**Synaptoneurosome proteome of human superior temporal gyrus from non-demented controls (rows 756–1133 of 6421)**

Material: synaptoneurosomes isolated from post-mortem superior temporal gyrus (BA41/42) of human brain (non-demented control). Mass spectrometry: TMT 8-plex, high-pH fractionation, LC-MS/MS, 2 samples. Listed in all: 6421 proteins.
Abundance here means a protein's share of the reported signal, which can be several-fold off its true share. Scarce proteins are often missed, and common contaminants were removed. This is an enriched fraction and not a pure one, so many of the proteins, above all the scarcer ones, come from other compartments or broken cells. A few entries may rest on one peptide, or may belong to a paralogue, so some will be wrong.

gene,description,share (%),annotated_in
ANKFY1,Rabankyrin-5,0.031,cytoplasm and endosome membrane
RPL3,Large ribosomal subunit protein uL3,0.03,nucleus and nucleolus
PSMA6,Proteasome subunit alpha type-6,0.03,cytoplasm and nucleus
NTM,Neurotrimin,0.03,cell membrane
NCL,Nucleolin,0.03,nucleus and nucleolus
MCCC2,"Methylcrotonoyl-CoA carboxylase beta chain, mitochondrial",0.03,mitochondrion
SH3GL3,Endophilin-A3,0.03,cytoplasm and early endosome membrane
HAPLN1,Hyaluronan and proteoglycan link protein 1,0.03,secreted and extracellular space
NADK2,"NAD kinase 2, mitochondrial",0.03,mitochondrion
WNK2,Serine/threonine-protein kinase WNK2,0.03,cytoplasm and cell membrane
SCAMP5,Secretory carrier-associated membrane protein 5,0.03,cell membrane and Golgi
PABPC1,Polyadenylate-binding protein 1,0.03,cytoplasm and stress granule
PREP,Prolyl endopeptidase,0.03,cytoplasm
HNRNPK,Heterogeneous nuclear ribonucleoprotein K,0.03,cytoplasm and nucleus
RPL4,Large ribosomal subunit protein uL4,0.03,cytoplasm
IQSEC2,IQ motif and SEC7 domain-containing protein 2,0.03,cytoplasm
UBE2O,(E3-independent) E2 ubiquitin-conjugating enzyme,0.03,cytoplasm and nucleus
INF2,Inverted formin-2,0.03,cytoplasm and perinuclear region
OSBP,Oxysterol-binding protein 1,0.03,cytoplasm and cytosol
ERMN,Ermin,0.03,cytoplasm and cytoskeleton
PITRM1,"Presequence protease, mitochondrial",0.03,mitochondrion
PDXK,Pyridoxal kinase,0.03,cytoplasm and cytosol
CALCOCO1,Calcium-binding and coiled-coil domain-containing protein 1,0.03,cytoplasm and nucleus
DLGAP1,Disks large-associated protein 1,0.03,cell membrane and postsynaptic density
NEGR1,Neuronal growth regulator 1,0.03,cell membrane
EIF3A,Eukaryotic translation initiation factor 3 subunit A,0.03,cytoplasm
LIMCH1,LIM and calponin homology domains-containing protein 1,0.03,cytoplasm and cytoskeleton
RAPGEF2,Rap guanine nucleotide exchange factor 2,0.03,cytoplasm and perinuclear region
NARS1,"Asparagine--tRNA ligase, cytoplasmic",0.03,cytoplasm
NDUFS8,"NADH dehydrogenase [ubiquinone] iron-sulfur protein 8, mitochondrial",0.029,mitochondrion
FN3K,Fructosamine-3-kinase,0.029,
TTC7B,Tetratricopeptide repeat protein 7B,0.029,cytoplasm and cytosol
BSCL2,Seipin,0.029,endoplasmic reticulum and lipid droplet
PDK3,"[Pyruvate dehydrogenase (acetyl-transferring)] kinase isozyme 3, mitochondrial",0.029,mitochondrion
APEH,Acylamino-acid-releasing enzyme,0.029,cytoplasm
NDRG2,Protein NDRG2,0.029,cytoplasm and perinuclear region
OTUB1,Ubiquitin thioesterase OTUB1,0.029,cytoplasm
ABLIM2,Actin-binding LIM protein 2,0.029,cytoplasm
KIF3B,Kinesin-like protein KIF3B,0.029,cytoplasm and cytoskeleton
PTPN11,Tyrosine-protein phosphatase non-receptor type 11,0.029,cytoplasm and nucleus
PPM1H,Protein phosphatase 1H,0.029,nucleus and cytoplasm
TBCD,Tubulin-specific chaperone D,0.029,cell junction and tight junction
EXOC2,Exocyst complex component 2,0.029,midbody and midbody ring
HAPLN2,Hyaluronan and proteoglycan link protein 2,0.029,secreted and extracellular space
CDK5,Cyclin-dependent kinase 5,0.029,cytoplasm and nucleus
SARS1,"Serine--tRNA ligase, cytoplasmic",0.029,cytoplasm and nucleus
EFHD2,EF-hand domain-containing protein D2,0.029,membrane raft
RHOB,Rho-related GTP-binding protein RhoB,0.029,late endosome membrane and cell membrane
AKR1A1,Aldo-keto reductase family 1 member A1,0.029,cytoplasm and cytosol
AGK,"Acylglycerol kinase, mitochondrial",0.029,mitochondrion
RACK1,Small ribosomal subunit protein RACK1,0.029,cell membrane and cytoplasm
DMXL1,DmX-like protein 1,0.029,
CARNS1,Carnosine synthase 1,0.029,
NDUFB5,"NADH dehydrogenase (Ubiquinone) 1 beta subcomplex, 5, 16kDa, isoform CRA_e",0.029,
HINT1,Adenosine 5'-monophosphoramidase HINT1,0.029,cytoplasm and nucleus
TPPP3/TPPP2,Tubulin polymerization-promoting protein family member 3,0.029,cytoplasm and cytoskeleton
CHMP4B/CHMP4BP1/CHMP4C,Charged multivesicular body protein 4b,0.029,cytoplasm and cytosol
CYRIB,CYFIP-related Rac1 interactor B,0.029,membrane and mitochondrion
SIPA1L1,Signal-induced proliferation-associated 1-like protein 1,0.029,cytoplasm and cytoskeleton
HNRNPA2B1,Heterogeneous nuclear ribonucleoproteins A2/B1,0.029,nucleus and nucleoplasm
NFS1,Cysteine desulfurase,0.029,mitochondrion and cytoplasm
ACADVL,"Very long-chain specific acyl-CoA dehydrogenase, mitochondrial",0.029,mitochondrion
COX6C,Cytochrome c oxidase subunit 6C,0.029,mitochondrion
PSMD13,26S proteasome non-ATPase regulatory subunit 13,0.029,
SNPH,Syntaphilin,0.028,membrane and synapse
DAAM2,Disheveled-associated activator of morphogenesis 2,0.028,
RPS3,Small ribosomal subunit protein uS3,0.028,cytoplasm and nucleus
SCG3,Secretogranin-3,0.028,cytoplasmic vesicle and secretory vesicle
IDH1,Isocitrate dehydrogenase [NADP] cytoplasmic,0.028,cytoplasm and cytosol
PIP4K2A,Phosphatidylinositol 5-phosphate 4-kinase type-2 alpha,0.028,cell membrane and nucleus
CLASP1,CLIP-associating protein 1,0.028,cytoplasm and cytoskeleton
ACAA2,"3-ketoacyl-CoA thiolase, mitochondrial",0.028,mitochondrion
STXBP3,Syntaxin-binding protein 3,0.028,cytoplasm and cytosol
NUMBL,Numb-like protein,0.028,cytoplasm
WDR37,WD repeat-containing protein 37,0.028,cytoplasm and nucleus
SCAI,Protein SCAI,0.028,membrane and nucleus
PURA,Transcriptional activator protein Pur-alpha,0.028,nucleus
KIAA1549L,UPF0606 protein KIAA1549L,0.028,membrane
STXBP5,Syntaxin-binding protein 5,0.028,cytoplasm and cell membrane
DYNC1I1,Cytoplasmic dynein 1 intermediate chain 1,0.028,cytoplasm and chromosome
RAB11B/RAB11A,Ras-related protein Rab-11B,0.028,recycling endosome membrane and cytoplasmic vesicle
XPO1,Exportin-1,0.028,cytoplasm and nucleus
SNX30,Sorting nexin-30,0.028,early endosome membrane
WDR47,WD repeat-containing protein 47,0.028,cytoplasm and cytoskeleton
CCDC6,Coiled-coil domain-containing protein 6,0.028,cytoplasm and cytoskeleton
RALA,Ras-related protein Ral-A,0.028,cell membrane and cleavage furrow
PACS1,Phosphofurin acidic cluster sorting protein 1,0.028,Golgi
DLGAP3,Disks large-associated protein 3,0.028,cell membrane and postsynaptic density
XPO7,Exportin-7,0.028,cytoplasm and nucleus
PSMA1,Proteasome subunit alpha type-1,0.028,cytoplasm and nucleus
CAMKK2,Calcium/calmodulin-dependent protein kinase kinase 2,0.028,nucleus and cytoplasm
COX2,Cytochrome c oxidase subunit 2,0.028,
RAB5C,Ras-related protein Rab-5C,0.028,cell membrane and early endosome membrane
PPP2CA,Serine/threonine-protein phosphatase 2A catalytic subunit alpha isoform,0.028,cytoplasm and nucleus
GIT1,ARF GTPase-activating protein GIT1,0.028,cytoplasm and synapse
SLC6A17,Sodium-dependent neutral amino acid transporter SLC6A17,0.028,cytoplasmic vesicle and secretory vesicle
CUL1,Cullin-1,0.028,
MYL6B,Myosin light chain 6B,0.028,
PSMA7,Proteasome subunit alpha type-7,0.028,cytoplasm and nucleus
TPM1,Tropomyosin alpha-1 chain,0.028,cytoplasm and cytoskeleton
VBP1,Prefoldin subunit 3,0.028,cytoplasm and nucleus
ITGAV,Integrin alpha-V,0.028,cell membrane and cell junction
CLTA,Clathrin light chain A,0.027,cytoplasmic vesicle membrane and membrane
PIK3R4,Phosphoinositide 3-kinase regulatory subunit 4,0.027,late endosome and cytoplasmic vesicle
TXN,Thioredoxin,0.027,nucleus and cytoplasm
ATP5F1E/ATP5F1EP2,"ATP synthase F(1) complex subunit epsilon, mitochondrial",0.027,mitochondrion
UBE2N,Ubiquitin-conjugating enzyme E2 N,0.027,nucleus and cytoplasm
GAK,Cyclin-G-associated kinase,0.027,cytoplasm and perinuclear region
OPTN,Optineurin,0.027,cytoplasm and perinuclear region
CLSTN1,Calsyntenin-1,0.027,postsynaptic cell membrane and endoplasmic reticulum
MOBP,Myelin-associated oligodendrocyte basic protein,0.027,cytoplasm and perinuclear region
RAP1GAP2,Rap1 GTPase-activating protein 2,0.027,cytoplasm and perinuclear region
SNX6,Sorting nexin-6,0.027,early endosome and early endosome membrane
BSG,Basigin,0.027,melanosome and cell membrane
ELOB,Elongin-B,0.027,nucleus
TIMM44,Mitochondrial import inner membrane translocase subunit TIM44,0.027,mitochondrion
PCSK1N/CD93,ProSAAS,0.027,secreted and Golgi
GPX1,Glutathione peroxidase 1,0.027,cytoplasm and mitochondrion
CAPZA2,F-actin-capping protein subunit alpha-2,0.027,
ACAD9,"Complex I assembly factor ACAD9, mitochondrial",0.027,mitochondrion
LTA4H,Leukotriene A-4 hydrolase,0.027,cytoplasm
SYN3,Synapsin-3,0.027,cytoplasmic vesicle and secretory vesicle
KLC2,Kinesin light chain 2,0.027,cytoplasm and cytoskeleton
HDLBP,Vigilin,0.027,cytoplasm and nucleus
ADAM23,Disintegrin and metalloproteinase domain-containing protein 23,0.027,cell membrane and secreted
ST13,Hsc70-interacting protein,0.027,cytoplasm
ARPC3,Actin-related protein 2/3 complex subunit 3,0.027,cytoplasm and cytoskeleton
RHOG,Rho-related GTP-binding protein RhoG,0.027,cell membrane
SYNGR1,Synaptogyrin-1,0.027,cytoplasmic vesicle and secretory vesicle
NIPSNAP1,Protein NipSnap homolog 1,0.027,mitochondrion
OLA1,Obg-like ATPase 1,0.027,cytoplasm and nucleus
GSR,"Glutathione reductase, mitochondrial",0.027,mitochondrion and cytoplasm
PSMC5,26S proteasome regulatory subunit 8,0.027,cytoplasm and nucleus
MAGI2,"Membrane-associated guanylate kinase, WW and PDZ domain-containing protein 2",0.027,cytoplasm and late endosome
PSMD11,26S proteasome non-ATPase regulatory subunit 11,0.027,nucleus and cytoplasm
SFN,14-3-3 protein sigma,0.027,cytoplasm and nucleus
CD81,CD81 antigen,0.027,cell membrane and basolateral cell membrane
MYO6,Unconventional myosin-VI,0.026,Golgi and nucleus
CTNND1,Catenin delta-1,0.026,cell junction and adherens junction
AHSA1,Activator of 90 kDa heat shock protein ATPase homolog 1,0.026,cytoplasm and cytosol
SRI,Sorcin,0.026,cytoplasm and sarcoplasmic reticulum membrane
CACYBP,Calcyclin-binding protein,0.026,nucleus and cytoplasm
RASA2,Ras GTPase-activating protein 2,0.026,cytoplasm and perinuclear region
PPA1,Inorganic pyrophosphatase,0.026,cytoplasm
IGHV3-7,Immunoglobulin heavy variable 3-7,0.026,secreted and cell membrane
VARS1,Valine--tRNA ligase,0.026,
SUGT1,Protein SGT1 homolog,0.026,cytoplasm and nucleus
WNK1,Serine/threonine-protein kinase WNK1,0.026,cytoplasm and nucleus
PGM2L1,"Glucose 1,6-bisphosphate synthase",0.026,cytoplasm and cytosol
SHANK2,SH3 and multiple ankyrin repeat domains protein 2,0.026,apical cell membrane and cytoplasm
TBC1D24,TBC1 domain family member 24,0.026,cell membrane and cytoplasm
RABEP1,Rab GTPase-binding effector protein 1,0.026,cytoplasm and early endosome
SUCLG1,"Succinate--CoA ligase [ADP/GDP-forming] subunit alpha, mitochondrial",0.026,mitochondrion
ARHGAP1,Rho GTPase-activating protein 1,0.026,cytoplasm
SYNCRIP,Heterogeneous nuclear ribonucleoprotein Q,0.026,cytoplasm and microsome
ACOT1,Acyl-coenzyme A thioesterase 1,0.026,cytoplasm and cytosol
MAP7D1,MAP7 domain-containing protein 1,0.026,cytoplasm and cytoskeleton
DLG3,Disks large homolog 3,0.026,
MMUT,"Methylmalonyl-CoA mutase, mitochondrial",0.026,mitochondrion and cytoplasm
MARK2,Serine/threonine-protein kinase MARK2,0.026,cell membrane and cytoplasm
PPP1R12A,Protein phosphatase 1 regulatory subunit 12A,0.026,cytoplasm and cytoskeleton
CAMSAP3,Calmodulin-regulated spectrin-associated protein 3,0.026,cytoplasm and cytoskeleton
UFL1,E3 UFM1-protein ligase 1,0.026,endoplasmic reticulum and cytoplasm
MARS1,"Methionine--tRNA ligase, cytoplasmic",0.026,cytoplasm and cytosol
USP7,Ubiquitin carboxyl-terminal hydrolase 7,0.026,nucleus and cytoplasm
STUB1,E3 ubiquitin-protein ligase CHIP,0.026,cytoplasm and nucleus
CPE,Carboxypeptidase E,0.026,cytoplasmic vesicle and secretory vesicle
VAPB,Vesicle-associated membrane protein-associated protein B/C,0.026,endoplasmic reticulum
COX7A2L,"Cytochrome c oxidase subunit 7A2-like, mitochondrial",0.026,mitochondrion
PA2G4,Proliferation-associated protein 2G4,0.026,cytoplasm and nucleus
ARHGAP26,Rho GTPase-activating protein 26,0.026,endosome membrane and cytoplasm
DYNLL2,"Dynein light chain 2, cytoplasmic",0.026,cytoplasm and cytoskeleton
OCRL,Inositol polyphosphate 5-phosphatase OCRL,0.026,cytoplasmic vesicle and phagosome membrane
MYCBP2,E3 ubiquitin-protein ligase MYCBP2,0.026,nucleus and cell projection
SBDS,Ribosome maturation protein SBDS,0.026,cytoplasm and nucleus
GRM2,Metabotropic glutamate receptor 2,0.026,cell membrane and synapse
APOE,Apolipoprotein E,0.026,secreted and extracellular space
GMFB,Glia maturation factor beta,0.026,
GART,Trifunctional purine biosynthetic protein adenosine-3,0.026,
NDRG4,Protein NDRG4,0.026,cytoplasm and cytosol
B4E0K4,"cDNA FLJ58659, highly similar to Homo sapiens pre-B-cell leukemia transcription factor interacting protein 1 (PBXIP1), mRNA",0.025,
PCYT2,Ethanolamine-phosphate cytidylyltransferase,0.025,
ERP29,Endoplasmic reticulum resident protein 29,0.025,endoplasmic reticulum and melanosome
VAT1,Synaptic vesicle membrane protein VAT-1 homolog,0.025,cytoplasm and mitochondrion
DOCK9,Dedicator of cytokinesis protein 9,0.025,endomembrane system
DLG1,Disks large homolog 1,0.025,cell membrane and basolateral cell membrane
SNX1,Sorting nexin-1,0.025,endosome membrane and Golgi
DBT,"Lipoamide acyltransferase component of branched-chain alpha-keto acid dehydrogenase complex, mitochondrial",0.025,mitochondrion
CORO1C,Coronin-1C,0.025,cell membrane and cell projection
ITGB1,Integrin beta-1,0.025,cell membrane and cell projection
ARCN1,Coatomer subunit delta,0.025,cytoplasm and Golgi
NDUFA2,NADH dehydrogenase [ubiquinone] 1 alpha subcomplex subunit 2,0.025,mitochondrion
DGKB,Diacylglycerol kinase beta,0.025,postsynaptic cell membrane and cell membrane
STK39,STE20/SPS1-related proline-alanine-rich protein kinase,0.025,cytoplasm and nucleus
SERPINA1,Alpha-1-antitrypsin,0.025,secreted and endoplasmic reticulum
PEX5L,PEX5-related protein,0.025,cytoplasm and membrane
AKR1B1,Aldo-keto reductase family 1 member B1,0.025,cytoplasm
CLIC4,Chloride intracellular channel protein 4,0.025,cytoplasm and cytoskeleton
PANK4,4'-phosphopantetheine phosphatase,0.025,cytoplasm
PLXNC1,Plexin-C1,0.025,membrane
RCN1,Reticulocalbin-1,0.025,endoplasmic reticulum
SH3GL1,Endophilin-A2,0.025,cytoplasm and early endosome membrane
SH3KBP1,SH3 domain-containing kinase-binding protein 1,0.025,cytoplasm and cytoskeleton
RASAL1,RasGAP-activating-like protein 1,0.025,
LRRC8A,Volume-regulated anion channel subunit LRRC8A,0.025,cell membrane and lysosome
NDUFB6,NADH dehydrogenase [ubiquinone] 1 beta subcomplex subunit 6,0.025,mitochondrion
CDK18,Cyclin-dependent kinase 18,0.025,
CORO2B,Coronin-2B,0.025,cytoplasm and cytoskeleton
EIF5A/EIF5AL1,Eukaryotic translation initiation factor 5A-1,0.025,cytoplasm and nucleus
WDR48,WD repeat-containing protein 48,0.025,nucleus and cytoplasm
HOMER1,Homer protein homolog 1,0.025,cytoplasm and postsynaptic density
HMOX2,Heme oxygenase 2,0.025,microsome membrane and endoplasmic reticulum
SFXN3,Sideroflexin-3,0.025,mitochondrion
ITPKA,Inositol-trisphosphate 3-kinase A,0.025,cytoplasm and cytoskeleton
COPB2,Coatomer subunit beta',0.025,cytoplasm and cytosol
ALDH1A1,Aldehyde dehydrogenase 1A1,0.025,cytoplasm and cytosol
NIT2,Omega-amidase NIT2,0.025,cytoplasm
GAS7,Growth arrest-specific protein 7,0.025,cytoplasm
RARS1,"Arginine--tRNA ligase, cytoplasmic",0.025,cytoplasm and cytosol
ATP9A,Probable phospholipid-transporting ATPase IIA,0.025,early endosome membrane and recycling endosome membrane
LRRC7,Leucine-rich repeat-containing protein 7,0.025,cytoplasm and postsynaptic density
PPME1,Protein phosphatase methylesterase 1,0.025,
GLO1,Lactoylglutathione lyase,0.025,
SNCB,Beta-synuclein,0.025,cytoplasm
ETFDH,"Electron transfer flavoprotein-ubiquinone oxidoreductase, mitochondrial",0.025,mitochondrion
SLC8A1,Sodium/calcium exchanger 1,0.025,cell membrane
TANC2,Protein TANC2,0.024,cell projection and dendritic spine
AP3M2,AP-3 complex subunit mu-2,0.024,Golgi and cytoplasmic vesicle membrane
FBXO41,F-box only protein 41,0.024,
VWA8,von Willebrand factor A domain-containing protein 8,0.024,mitochondrion and peroxisome
MAPK8IP3,C-Jun-amino-terminal kinase-interacting protein 3,0.024,cytoplasm and Golgi
LARS2,"Leucine--tRNA ligase, mitochondrial",0.024,mitochondrion
HEPACAM,Hepatic and glial cell adhesion molecule,0.024,cytoplasm and cell membrane
WASHC5,WASH complex subunit 5,0.024,cytoplasm and cytosol
GFM1,"Elongation factor G, mitochondrial",0.024,
WDFY3,WD repeat and FYVE domain-containing protein 3,0.024,nucleus and cytoplasm
DAAM1,Disheveled-associated activator of morphogenesis 1,0.024,cytoplasm and cytoskeleton
SOD2,"Superoxide dismutase [Mn], mitochondrial",0.024,mitochondrion
GPHN,Gephyrin,0.024,postsynaptic cell membrane and cell membrane
FARP1,"FERM, ARHGEF and pleckstrin domain-containing protein 1",0.024,cell membrane and synapse
SCCPDH,Saccharopine dehydrogenase-like oxidoreductase,0.024,
EIF4H,Eukaryotic translation initiation factor 4H,0.024,cytoplasm and perinuclear region
LLGL1,Lethal(2) giant larvae protein homolog 1,0.024,early endosome membrane and Golgi
AP1B1,AP-1 complex subunit beta-1,0.024,Golgi and cytoplasmic vesicle
REEP5,Receptor expression-enhancing protein 5,0.024,endoplasmic reticulum and sarcoplasmic reticulum membrane
TARS1,"Threonine--tRNA ligase 1, cytoplasmic",0.024,cytoplasm
CISD1,CDGSH iron-sulfur domain-containing protein 1,0.024,mitochondrion
RPL6,Large ribosomal subunit protein eL6,0.024,cytoplasm and cytosol
VPS53,Vacuolar protein sorting-associated protein 53 homolog,0.024,Golgi and endosome membrane
VAT1L,Synaptic vesicle membrane protein VAT-1 homolog-like,0.024,
ADH5,Alcohol dehydrogenase class-3,0.024,cytoplasm
NDUFB7,NADH dehydrogenase [ubiquinone] 1 beta subcomplex subunit 7,0.024,mitochondrion
APOD,Apolipoprotein D,0.024,secreted
EZR,Ezrin,0.024,apical cell membrane and cell projection
CADPS2,Calcium-dependent secretion activator 2,0.024,cytoplasmic vesicle membrane and synapse
CPNE3,Copine-3,0.024,nucleus and cytoplasm
LZTFL1,Leucine zipper transcription factor-like protein 1,0.024,cytoplasm
CMPK1,UMP-CMP kinase,0.024,nucleus and cytoplasm
B7Z6G8,"cDNA FLJ53919, highly similar to Guanylate cyclase soluble subunit beta-1 (EC 4.6.1.2)",0.024,
SNX5,Sorting nexin-5,0.024,endosome and early endosome
NDRG1,Protein NDRG1,0.024,cytoplasm and cytosol
PRKDC,DNA-dependent protein kinase catalytic subunit,0.024,nucleus and nucleolus
GK/GK3,Glycerol kinase,0.024,mitochondrion and nucleus
DNAJC11,DnaJ homolog subfamily C member 11,0.024,mitochondrion
VPS50,Syndetin,0.024,recycling endosome and membrane
NDUFS7,"NADH dehydrogenase [ubiquinone] iron-sulfur protein 7, mitochondrial",0.024,mitochondrion
TNC,Tenascin,0.024,secreted and extracellular space
SCP2,Sterol carrier protein 2,0.024,peroxisome and cytoplasm
RPS6KA2,Ribosomal protein S6 kinase alpha-2,0.024,nucleus and cytoplasm
ECH1,"Delta(3,5)-Delta(2,4)-dienoyl-CoA isomerase, mitochondrial",0.023,mitochondrion and peroxisome
ACSL3,Fatty acid CoA ligase Acsl3,0.023,mitochondrion and peroxisome
VPS4A,Vacuolar protein sorting-associated protein 4A,0.023,late endosome membrane and midbody
VPS51,Vacuolar protein sorting-associated protein 51 homolog,0.023,Golgi and recycling endosome
DCTN4,Dynactin subunit 4,0.023,cytoplasm and cytoskeleton
CRACDL,CRACD-like protein,0.023,
DDX3X,ATP-dependent RNA helicase DDX3X,0.023,cell membrane and nucleus
RPS19,Small ribosomal subunit protein eS19,0.023,cytoplasm and nucleus
PLCL1,Inactive phospholipase C-like protein 1,0.023,cytoplasm
DGLUCY,"D-glutamate cyclase, mitochondrial",0.023,mitochondrion
GSTP1,Glutathione S-transferase P,0.023,cytoplasm and mitochondrion
NDUFA5,NADH dehydrogenase [ubiquinone] 1 alpha subcomplex subunit 5,0.023,mitochondrion
CFL2,Cofilin-2,0.023,nucleus and cytoplasm
GPX4,Phospholipid hydroperoxide glutathione peroxidase GPX4,0.023,mitochondrion and cytoplasm
WASF1,Actin-binding protein WASF1,0.023,cytoplasm and cytoskeleton
FLII,Protein flightless-1 homolog,0.023,nucleus and cytoplasm
TBCB,Tubulin-folding cofactor B,0.023,cytoplasm and cytoskeleton
AGAP1,"Arf-GAP with GTPase, ANK repeat and PH domain-containing protein 1",0.023,
AUH,"Methylglutaconyl-CoA hydratase, mitochondrial",0.023,mitochondrion
GLTP,Glycolipid transfer protein,0.023,cytoplasm
KYAT3,Kynurenine--oxoglutarate transaminase 3,0.023,
PTGES3,Prostaglandin E synthase 3,0.023,cytoplasm
NCEH1,Neutral cholesterol ester hydrolase 1,0.023,cell membrane and microsome
EXOC8,Exocyst complex component 8,0.023,cytoplasm and perinuclear region
UBE2M,NEDD8-conjugating enzyme Ubc12,0.023,
ATP6V1D,V-type proton ATPase subunit D,0.023,membrane and cytoplasmic vesicle
NDUFB8,"NADH dehydrogenase [ubiquinone] 1 beta subcomplex subunit 8, mitochondrial",0.023,mitochondrion
ENDOD1,Endonuclease domain-containing 1 protein,0.023,secreted
CCDC88A,Girdin,0.023,cell membrane and cytoplasm
SRGAP2,SLIT-ROBO Rho GTPase-activating protein 2,0.023,cell membrane and cell projection
PFDN1,Prefoldin subunit 1,0.023,
ARFGAP1,ADP-ribosylation factor GTPase-activating protein 1,0.023,cytoplasm and Golgi
PLXNB2,Plexin-B2,0.023,cell membrane
LMO7,LIM domain only protein 7,0.023,
AGAP3,"Arf-GAP with GTPase, ANK repeat and PH domain-containing protein 3",0.023,cytoplasm
DDHD2,Triacylglycerol hydrolase DDHD2,0.023,cytoplasm and cytosol
GNB5,Guanine nucleotide-binding protein subunit beta-5,0.023,membrane
SLC25A4,ADP/ATP translocase 1,0.023,mitochondrion and membrane
DBNL,Drebrin-like protein,0.023,cytoplasm and cytoskeleton
SCAMP1,Secretory carrier-associated membrane protein 1,0.023,Golgi and recycling endosome membrane
FNBP1,Formin-binding protein 1,0.023,cytoplasm and cytoskeleton
UGGT1,UDP-glucose:glycoprotein glucosyltransferase 1,0.023,endoplasmic reticulum
NECAB2,N-terminal EF-hand calcium-binding protein 2,0.023,cytoplasm and cell projection
P2RX7,P2X purinoceptor 7,0.023,cell membrane
RABL6,Rab-like protein 6,0.023,cytoplasm and nucleus
RIMS1,Regulating synaptic membrane exocytosis protein 1,0.023,cell membrane and synapse
SELENBP1,Methanethiol oxidase,0.023,nucleus and cytoplasm
ADSS2,Adenylosuccinate synthetase isozyme 2,0.023,cytoplasm and mitochondrion
SPAG9,C-Jun-amino-terminal kinase-interacting protein 4,0.023,cytoplasm and perinuclear region
HSDL2,Hydroxysteroid dehydrogenase-like protein 2,0.023,peroxisome and mitochondrion
APOL2,Apolipoprotein L2,0.023,cytoplasm
HRAS,GTPase HRas,0.023,cell membrane and Golgi
C4A,Complement C4-A,0.023,secreted and synapse
RTCB,RNA-splicing ligase RtcB homolog,0.023,nucleus and cytoplasm
ABCF2,ATP-binding cassette sub-family F member 2,0.023,
S100A13,Protein S100-A13,0.023,cytoplasm and secreted
ALDH3A2,Aldehyde dehydrogenase family 3 member A2,0.023,microsome membrane and endoplasmic reticulum
MAP1S,Microtubule-associated protein 1S,0.023,nucleus and cytoplasm
APP,Amyloid-beta precursor protein,0.023,cell membrane and membrane
NHERF1,Na(+)/H(+) exchange regulatory cofactor NHE-RF1,0.023,cytoplasm and apical cell membrane
IDH3G,"Isocitrate dehydrogenase [NAD] subunit gamma, mitochondrial",0.023,mitochondrion
CCDC93,Coiled-coil domain-containing protein 93,0.023,early endosome
CC2D1A,Coiled-coil and C2 domain-containing protein 1A,0.023,cytoplasm and nucleus
DOCK10,Dedicator of cytokinesis protein 10,0.022,nucleus and cytoplasm
RASGRF2,Ras-specific guanine nucleotide-releasing factor 2,0.022,cytoplasm and cell membrane
PPID,Peptidyl-prolyl cis-trans isomerase D,0.022,cytoplasm and nucleus
NEBL,Nebulette,0.022,cytoplasm
SH3BGRL,Adapter SH3BGRL,0.022,cytoplasm and cytosol
ENSA,Alpha-endosulfine,0.022,cytoplasm
NDUFS6,"NADH dehydrogenase [ubiquinone] iron-sulfur protein 6, mitochondrial",0.022,mitochondrion
CAPN5,Calpain-5,0.022,
CYB5R3,NADH-cytochrome b5 reductase 3,0.022,endoplasmic reticulum and mitochondrion
EFR3B,Protein EFR3 homolog B,0.022,cell membrane and cytoplasm
GRHPR,Glyoxylate reductase/hydroxypyruvate reductase,0.022,
PTPRS,Receptor-type tyrosine-protein phosphatase S,0.022,cell membrane and cell projection
LRRC40,Leucine-rich repeat-containing protein 40,0.022,
CPT2,"Carnitine O-palmitoyltransferase 2, mitochondrial",0.022,mitochondrion
PFN1,Profilin-1,0.022,cytoplasm and cytoskeleton
TFAM,"Transcription factor A, mitochondrial",0.022,mitochondrion
UPF1,Regulator of nonsense transcripts 1,0.022,cytoplasm and p-body
AMPD2,AMP deaminase 2,0.022,
MAP2K1,Dual specificity mitogen-activated protein kinase kinase 1,0.022,cytoplasm and cytoskeleton
RAB3GAP1,Rab3 GTPase-activating protein catalytic subunit,0.022,cytoplasm and endoplasmic reticulum
TSFM,"Elongation factor Ts, mitochondrial",0.022,mitochondrion
PSMD12,26S proteasome non-ATPase regulatory subunit 12,0.022,
XRCC6,X-ray repair cross-complementing protein 6,0.022,nucleus and chromosome
DNAJC13,DnaJ homolog subfamily C member 13,0.022,early endosome and early endosome membrane
VCPIP1,Deubiquitinating protein VCPIP1,0.022,nucleus and cytoplasm
DNAJA2,DnaJ homolog subfamily A member 2,0.022,membrane
PLCG1,Phosphoinositide phospholipase C,0.022,
ME1,NADP-dependent malic enzyme,0.022,cytoplasm
PPP2R5D,Serine/threonine-protein phosphatase 2A 56 kDa regulatory subunit delta isoform,0.022,cytoplasm and nucleus
ERLIN2,Erlin-2,0.022,endoplasmic reticulum
ACTR3B,Actin-related protein 3B,0.022,cytoplasm and cytoskeleton
ACADM,"Medium-chain specific acyl-CoA dehydrogenase, mitochondrial",0.022,mitochondrion
CYC1,"Cytochrome c1, heme protein, mitochondrial",0.022,mitochondrion
ACADSB,"Short/branched chain specific acyl-CoA dehydrogenase, mitochondrial",0.022,mitochondrion
PFN2,Profilin-2,0.022,cytoplasm and cytoskeleton
PIK3R1,Phosphatidylinositol 3-kinase regulatory subunit alpha,0.022,
STXBP5L,Syntaxin-binding protein 5-like,0.022,cytoplasm and cell membrane
UQCRH/UQCRHL,"Cytochrome b-c1 complex subunit 6, mitochondrial",0.022,mitochondrion
KALRN,Kalirin,0.022,cytoplasm and cytoskeleton
EPN1,Epsin-1,0.022,cytoplasm and cell membrane
GUCY1A2,Guanylate cyclase soluble subunit alpha-2,0.022,cytoplasm
ASAP1,"Arf-GAP with SH3 domain, ANK repeat and PH domain-containing protein 1",0.022,cytoplasm and membrane
ICA1,Islet cell autoantigen 1,0.022,cytoplasm and cytosol
ACYP2,Acylphosphatase-2,0.022,
CUL5,Cullin-5,0.022,nucleus
NPLOC4,Nuclear protein localization protein 4 homolog,0.022,cytoplasm and cytosol